ATP-citrate synthase beta chain protein 2 (ZEAMMB73_Zm00001d009127) in Zea mays [A0A1D6FHT8]

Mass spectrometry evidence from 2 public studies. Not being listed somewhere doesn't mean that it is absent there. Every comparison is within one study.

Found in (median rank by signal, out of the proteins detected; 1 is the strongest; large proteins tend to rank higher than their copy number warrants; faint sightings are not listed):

- embryo — #900 of 1700 (1 study)

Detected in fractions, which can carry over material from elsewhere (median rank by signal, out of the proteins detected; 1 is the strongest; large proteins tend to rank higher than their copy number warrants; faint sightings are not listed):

- leaf, depleted of abundant proteins — #560 of 2100 (1 study)

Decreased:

- callus induced from immature embryo (one month) vs immature embryo — callus induced in culture from immature zygotic embryos of maize Tuxpeño VS-535 vs immature zygotic embryos of maize Tuxpeño VS-535 — 1.8× (n=3)
- drought (10 days) vs well-watered, in inbred B73 — RuBisCO-depleted leaf extracts of maize inbred B73 — 2.2× (n=3)